== Neurexophilin-1 (Nxph1), Rattus norvegicus ==

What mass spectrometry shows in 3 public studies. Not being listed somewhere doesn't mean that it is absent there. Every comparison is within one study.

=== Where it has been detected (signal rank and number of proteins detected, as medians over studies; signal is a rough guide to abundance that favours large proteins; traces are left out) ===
* lateral septum | #2400 of 3800 (1 study)
* frontal cortex | #4300 of 6700 (1 study)

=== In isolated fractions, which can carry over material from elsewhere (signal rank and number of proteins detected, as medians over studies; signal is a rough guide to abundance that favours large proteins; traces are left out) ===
* cortical neurons, cell surface | #220 of 830 (1 study)